## Ras-related protein Rab-14 (APZ42_024781), Daphnia magna [A0A164TRN1]

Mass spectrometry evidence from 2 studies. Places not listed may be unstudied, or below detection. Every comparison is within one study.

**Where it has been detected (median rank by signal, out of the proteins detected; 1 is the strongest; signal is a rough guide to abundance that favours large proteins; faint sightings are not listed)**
- whole organism | #970 of 2300 (1 study)
- gut | #2200 of 5000 (1 study)
- whole body | #2200 of 4400 (1 study)